**beta-Cyanoalanine**

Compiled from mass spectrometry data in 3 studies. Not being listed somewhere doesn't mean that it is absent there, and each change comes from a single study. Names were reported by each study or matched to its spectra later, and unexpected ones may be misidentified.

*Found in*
- leaf (Arabidopsis thaliana)  1 study
- latex (Hevea brasiliensis)  1 study
- shoot (Zea mays)  1 study